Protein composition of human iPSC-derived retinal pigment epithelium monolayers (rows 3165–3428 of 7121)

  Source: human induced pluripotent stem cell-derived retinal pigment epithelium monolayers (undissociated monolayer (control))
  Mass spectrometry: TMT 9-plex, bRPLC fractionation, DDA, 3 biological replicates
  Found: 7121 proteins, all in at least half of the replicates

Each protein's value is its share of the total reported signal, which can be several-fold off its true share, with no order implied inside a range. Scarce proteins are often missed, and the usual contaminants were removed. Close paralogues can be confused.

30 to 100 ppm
gene	description
AARSD1	Alanyl-tRNA editing protein Aarsd1
ABHD17B	Alpha/beta hydrolase domain-containing protein 17B
ABL1	Tyrosine-protein kinase ABL1
ADAMTS1	A disintegrin and metalloproteinase with thrombospondin motifs 1
AFG2A	ATPase family gene 2 protein homolog A
AGO2	Protein argonaute-2
AKAP13	A-kinase anchor protein 13
ALDH1L2	Mitochondrial 10-formyltetrahydrofolate dehydrogenase
ALG2	Alpha-1,3/1,6-mannosyltransferase ALG2
AP1S2	AP-1 complex subunit sigma-2
APIP	Methylthioribulose-1-phosphate dehydratase
AQR	RNA helicase aquarius
ARAF	Serine/threonine-protein kinase A-Raf
ARID1A	AT-rich interactive domain-containing protein 1A
ARL6IP1	ADP-ribosylation factor-like protein 6-interacting protein 1
ARSK	Arylsulfatase K
ASAP1	Arf-GAP with SH3 domain, ANK repeat and PH domain-containing protein 1
ASRGL1	Isoaspartyl peptidase/L-asparaginase
ATG5	Autophagy protein 5
ATM	Serine-protein kinase ATM
BABAM1	BRISC and BRCA1-A complex member 1
BAG2	BAG family molecular chaperone regulator 2
BAG5	BAG family molecular chaperone regulator 5
BCAR1	Breast cancer anti-estrogen resistance protein 1
BCCIP	BRCA2 and CDKN1A-interacting protein
BECN1	Beclin-1
BLOC1S1	Biogenesis of lysosome-related organelles complex 1 subunit 1
BRI3BP	BRI3-binding protein
BUD23	18S rRNA (guanine-N(7))-methyltransferase
CAB39L	Calcium-binding protein 39-like
CADM1	Cell adhesion molecule 1
CAMK1	Calcium/calmodulin-dependent protein kinase type 1
CCZ1/CCZ1B	Vacuolar fusion protein CCZ1 homolog
CDC42EP4	Cdc42 effector protein 4
CEMIP2	Cell surface hyaluronidase CEMIP2
CIAPIN1	Anamorsin
CMBL	Carboxymethylenebutenolidase homolog
CMTR1	Cap-specific mRNA (nucleoside-2'-O-)-methyltransferase 1
CNOT10	CCR4-NOT transcription complex subunit 10
COLGALT1	Procollagen galactosyltransferase 1
COMMD10	COMM domain-containing protein 10
COMMD3	COMM domain-containing protein 3
COMMD9	COMM domain-containing protein 9
COPS7A	COP9 signalosome complex subunit 7a
COQ5	2-methoxy-6-polyprenyl-1,4-benzoquinol methylase, mitochondrial
CPNE1	Copine-1
CRYBG1	Beta/gamma crystallin domain-containing protein 1
CSNK1A1/CSNK1A1L	Casein kinase I isoform alpha
CTTNBP2NL	CTTNBP2 N-terminal-like protein
CYP2S1	Cytochrome P450 2S1
DAB2	Disabled homolog 2
DCLK2	Serine/threonine-protein kinase DCLK2
DCTN5	Dynactin subunit 5
DDX20	Probable ATP-dependent RNA helicase DDX20
DDX54	ATP-dependent RNA helicase DDX54
DGUOK	Deoxyguanosine kinase, mitochondrial
DIS3L2	DIS3-like exonuclease 2
DNAJB6	DnaJ homolog subfamily B member 6
DNAJC16	DnaJ homolog subfamily C member 16
DNAJC19	Mitochondrial import inner membrane translocase subunit TIM14
DNAJC25	DnaJ homolog subfamily C member 25
DPY19L1	Protein C-mannosyl-transferase DPY19L1
EARS2	Nondiscriminating glutamyl-tRNA synthetase EARS2, mitochondrial
EEF1E1	Eukaryotic translation elongation factor 1 epsilon-1
EFHD2	EF-hand domain-containing protein D2
EIPR1	EARP and GARP complex-interacting protein 1
ELOB	Elongin-B
ELOVL1	Very long chain fatty acid elongase 1
EPB41L3	Band 4.1-like protein 3
EPS8	Epidermal growth factor receptor kinase substrate 8
EPS8L2	Epidermal growth factor receptor kinase substrate 8-like protein 2
ERCC2	General transcription and DNA repair factor IIH helicase subunit XPD
EXOC6B	Exocyst complex component 6B
FADS1	Acyl-CoA (8-3)-desaturase
FAM120B	Constitutive coactivator of peroxisome proliferator-activated receptor gamma
FAM136A	Protein FAM136A
FBXL20	F-box/LRR-repeat protein 20
FHIP2A	FHF complex subunit HOOK interacting protein 2A
FNDC3B	Fibronectin type III domain-containing protein 3B
FRYL	Protein furry homolog-like
GALK2	N-acetylgalactosamine kinase
GDF15	Growth/differentiation factor 15
GET1	Guided entry of tail-anchored proteins factor 1
GGT1/GGT3P/GGT2P	Glutathione hydrolase 1 proenzyme
GLS2	Glutaminase liver isoform, mitochondrial
GLTP	Glycolipid transfer protein
GLUD2	Glutamate dehydrogenase 2, mitochondrial
GMPPA	Mannose-1-phosphate guanylyltransferase regulatory subunit alpha
GNAI1	Guanine nucleotide-binding protein G(i) subunit alpha-1
GNL1	Guanine nucleotide-binding protein-like 1
GNL3	Guanine nucleotide-binding protein-like 3
GNPDA2	Glucosamine-6-phosphate deaminase 2
GPD1	Glycerol-3-phosphate dehydrogenase [NAD(+)], cytoplasmic
GTF2F2	General transcription factor IIF subunit 2
HMBS	Porphobilinogen deaminase
HPCAL1/HPCA	Hippocalcin-like protein 1
HPF1	Histone PARylation factor 1
ILKAP	Integrin-linked kinase-associated serine/threonine phosphatase 2C
IPO11	Importin-11
KIRREL1	Kin of IRRE-like protein 1
KPNA1	Importin subunit alpha-5
KYAT1	Kynurenine--oxoglutarate transaminase 1
LACTB	Serine beta-lactamase-like protein LACTB, mitochondrial
LAMA3	Laminin subunit alpha-3
LIMD1	LIM domain-containing protein 1
LMCD1	LIM and cysteine-rich domains protein 1
LRRC1	Leucine-rich repeat-containing protein 1
LRRC40	Leucine-rich repeat-containing protein 40
LRRFIP2	Leucine-rich repeat flightless-interacting protein 2
LSM6	U6 snRNA-associated Sm-like protein LSm6
LUZP1	Leucine zipper protein 1
LYPLA1	Acyl-protein thioesterase 1
MAIP1	m-AAA protease-interacting protein 1, mitochondrial
MAN2C1	Alpha-mannosidase 2C1
MAOA	Amine oxidase [flavin-containing] A
MAP3K20	Mitogen-activated protein kinase kinase kinase 20
MAPRE2	Microtubule-associated protein RP/EB family member 2
MARCKSL1	MARCKS-related protein
MBD3	Methyl-CpG-binding domain protein 3
MBLAC2	Acyl-coenzyme A thioesterase MBLAC2
MCAT	Malonyl-CoA-acyl carrier protein transacylase, mitochondrial
MCM3AP	Germinal-center associated nuclear protein
MECR	Enoyl-[acyl-carrier-protein] reductase, mitochondrial
METAP1	Methionine aminopeptidase 1
METTL26	Methyltransferase-like 26
MFN1	Mitofusin-1
MICAL1	[F-actin]-monooxygenase MICAL1
MKI67	Proliferation marker protein Ki-67
MORF4L1	Mortality factor 4-like protein 1
MPHOSPH10	U3 small nucleolar ribonucleoprotein protein MPP10
MRPL38	Large ribosomal subunit protein mL38
MRPS25	Small ribosomal subunit protein mS25
MRPS5	Small ribosomal subunit protein uS5m
MRRF	Ribosome-recycling factor, mitochondrial
MTA1	Metastasis-associated protein MTA1
MTFP1	Mitochondrial fission process protein 1
MTSS2	Protein MTSS 2
MYCBP2	E3 ubiquitin-protein ligase MYCBP2
MYH7	Myosin-7
NAA25	N-alpha-acetyltransferase 25, NatB auxiliary subunit
NAT14	Probable N-acetyltransferase 14
NCOA5	Nuclear receptor coactivator 5
NDUFAF1	Complex I intermediate-associated protein 30, mitochondrial
NDUFB7	NADH dehydrogenase [ubiquinone] 1 beta subcomplex subunit 7
NECTIN2	Nectin-2
NEK7	Serine/threonine-protein kinase Nek7
NENF	Neudesin
NEO1	Neogenin
NF2	Merlin
NIFK	MKI67 FHA domain-interacting nucleolar phosphoprotein
NMNAT1	Nicotinamide/nicotinic acid mononucleotide adenylyltransferase 1
NOL6	Nucleolar protein 6
NUBP1	Cytosolic Fe-S cluster assembly factor NUBP1
NUDCD3	NudC domain-containing protein 3
NUDT21	Cleavage and polyadenylation specificity factor subunit 5
OCIAD2	OCIA domain-containing protein 2
OTUD4	OTU domain-containing protein 4
PAK1	Serine/threonine-protein kinase PAK 1
PAK1IP1	p21-activated protein kinase-interacting protein 1
PARN	Poly(A)-specific ribonuclease PARN
PDCL3	Phosducin-like protein 3
PDZD11	PDZ domain-containing protein 11
PELP1	Proline-, glutamic acid- and leucine-rich protein 1
PEX5	Peroxisomal targeting signal 1 receptor
PFDN6	Prefoldin subunit 6
PHF14	PHD finger protein 14
PHKA1	Phosphorylase b kinase regulatory subunit alpha, skeletal muscle isoform
PIH1D1	PIH1 domain-containing protein 1
PNPO	Pyridoxine-5'-phosphate oxidase
POLDIP2	Polymerase delta-interacting protein 2
POLR2E	DNA-directed RNA polymerases I, II, and III subunit RPABC1
PPIH	Peptidyl-prolyl cis-trans isomerase H
PPM1A	Protein phosphatase 1A
PPM1F	Protein phosphatase 1F
PPP4R1	Serine/threonine-protein phosphatase 4 regulatory subunit 1
PRKAR2B	cAMP-dependent protein kinase type II-beta regulatory subunit
PSEN1	Presenilin-1
PTP4A3	Protein tyrosine phosphatase type IVA 3
PTRH2	Peptidyl-tRNA hydrolase 2, mitochondrial
QTRT1	Queuine tRNA-ribosyltransferase catalytic subunit 1
RAB39B	Ras-related protein Rab-39B
RAB3IL1	Guanine nucleotide exchange factor for Rab-3A
RAF1	RAF proto-oncogene serine/threonine-protein kinase
RAP2B	Ras-related protein Rap-2b
RASSF8	Ras association domain-containing protein 8
RBM8A	RNA-binding protein 8A
REEP6	Receptor expression-enhancing protein 6
RER1	Protein RER1
RHOB	Rho-related GTP-binding protein RhoB
RHOT2	Mitochondrial Rho GTPase 2
RNF214	RING finger protein 214
RPE/RPEL1	Ribulose-phosphate 3-epimerase
RPL29	Large ribosomal subunit protein eL29
RPRD1A	Regulation of nuclear pre-mRNA domain-containing protein 1A
RPS26/RPS26P11	Small ribosomal subunit protein eS26
RPS28	Small ribosomal subunit protein eS28
RRP1	Ribosomal RNA processing protein 1 homolog A
RWDD1	RWD domain-containing protein 1
SCAF1	Splicing factor, arginine/serine-rich 19
SCRN2	Secernin-2
SCYL2	SCY1-like protein 2
SDAD1	Protein SDA1 homolog
SDC2	Syndecan-2
SEMA3A	Semaphorin-3A
SEPTIN6	Septin-6
SF3A2	Splicing factor 3A subunit 2
SFN	14-3-3 protein sigma
SLAIN2	SLAIN motif-containing protein 2
SLC33A1	Acetyl-coenzyme A transporter 1
SLC35F6	Solute carrier family 35 member F6
SLC6A15	Sodium-dependent neutral amino acid transporter B(0)AT2
SMARCD2	SWI/SNF-related matrix-associated actin-dependent regulator of chromatin subfamily D member 2
SNRNP40	U5 small nuclear ribonucleoprotein 40 kDa protein
SNRPB2	U2 small nuclear ribonucleoprotein B''
SNRPC	U1 small nuclear ribonucleoprotein C
SNRPG/SNRPGP15	Small nuclear ribonucleoprotein G
SRBD1	S1 RNA-binding domain-containing protein 1
SRCIN1	SRC kinase signaling inhibitor 1
SSH3	Protein phosphatase Slingshot homolog 3
ST3GAL4	CMP-N-acetylneuraminate-beta-galactosamide-alpha-2,3-sialyltransferase 4
STAG2	Cohesin subunit SA-2
STAT2	Signal transducer and activator of transcription 2
STAT5B/STAT5A	Signal transducer and activator of transcription 5B
STRA6	Receptor for retinol uptake STRA6
STRBP	Spermatid perinuclear RNA-binding protein
STRN4	Striatin-4
SUMO2	Small ubiquitin-related modifier 2
TAMM41	Phosphatidate cytidylyltransferase, mitochondrial
TAX1BP3	Tax1-binding protein 3
TBC1D23	TBC1 domain family member 23
TBCC	Tubulin-specific chaperone C
TCEAL4	Transcription elongation factor A protein-like 4
TCIRG1	V-type proton ATPase 116 kDa subunit a 3
THOC5	THO complex subunit 5
THTPA	Thiamine-triphosphatase
TIMMDC1	Complex I assembly factor TIMMDC1, mitochondrial
TLE4/TLE1	Transducin-like enhancer protein 4
TMEM165	Putative divalent cation/proton antiporter TMEM165
TMEM209	Transmembrane protein 209
TMEM222	Transmembrane protein 222
TNFAIP8	Tumor necrosis factor alpha-induced protein 8
TOR1A	Torsin-1A
TRMT1	tRNA (guanine(26)-N(2))-dimethyltransferase
TRUB1	Pseudouridylate synthase TRUB1
TSPAN3	Tetraspanin-3
TTYH2	Protein tweety homolog 2
UBE2E1	Ubiquitin-conjugating enzyme E2 E1
UBE2V2	Ubiquitin-conjugating enzyme E2 variant 2
UCHL3	Ubiquitin carboxyl-terminal hydrolase isozyme L3
UQCR10	Cytochrome b-c1 complex subunit 9
USP24	Ubiquitin carboxyl-terminal hydrolase 24
VKORC1	Vitamin K epoxide reductase complex subunit 1
VPS16	Vacuolar protein sorting-associated protein 16 homolog
VTI1B	Vesicle transport through interaction with t-SNAREs homolog 1B
WASH3P/WASH2P/WASHC1/…	Putative WAS protein family homolog 3
WDR43	WD repeat-containing protein 43
WDR5	WD repeat-containing protein 5
WDR54	WD repeat-containing protein 54
WDR75	WD repeat-containing protein 75
YIF1A	Protein YIF1A
YY1	Transcriptional repressor protein YY1
ZC2HC1A	Zinc finger C2HC domain-containing protein 1A
ZC3H7B	Zinc finger CCCH domain-containing protein 7B
ZNF207	BUB3-interacting and GLEBS motif-containing protein ZNF207